Adenylyl-sulfate kinase (cysC) in Bacteroides thetaiotaomicron

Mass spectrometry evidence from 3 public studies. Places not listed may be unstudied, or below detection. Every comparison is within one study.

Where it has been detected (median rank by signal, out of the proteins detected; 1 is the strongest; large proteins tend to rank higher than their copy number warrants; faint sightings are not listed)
• cultured cells	rank 660 of 2100 (2 studies, 580 to 730)
• cultured cells (Bacteroides thetaiotaomicron with Agathobacter rectalis)	rank 750 of 2000 (1 study)

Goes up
• mucin vs glucose as sole carbon source — Bacteroides thetaiotaomicron VPI-5482 cultures in minimal medium — 2.1-fold (n=3)